Rattus norvegicus Tnnt1 – Troponin T, slow skeletal muscle [Q7TNB2]

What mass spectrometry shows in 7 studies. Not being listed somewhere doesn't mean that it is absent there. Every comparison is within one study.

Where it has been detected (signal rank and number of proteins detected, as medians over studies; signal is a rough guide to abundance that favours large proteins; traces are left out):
- skeletal muscle	rank 68 of 2600 (2 studies, 53 to 83)
- muscle	rank 63 of 1400 (1 study)
- tibialis anterior muscle	rank 47 of 640 (1 study)
- gastrocnemius muscle	rank 110 of 400 (1 study)
- plantaris muscle	rank 210 of 1100 (1 study)

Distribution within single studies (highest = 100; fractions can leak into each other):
- skeletal muscle 100
- skeletal muscle 100, lung 1

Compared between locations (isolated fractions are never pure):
- femoral bone tissue of rats | defect callus with scaffold vs contralateral bone, diabetic rats, 21 days | 2.2-fold higher (n=4)
- Rattus norvegicus | skeletal muscle vs liver, both fresh frozen | quantified only in muscle frozen (n=4)
- Rattus norvegicus | skeletal muscle vs heart | quantified only in muscle (n=8, technical repeats)
- Rattus norvegicus | leg muscle vs kidney | quantified only in leg muscle (n=4)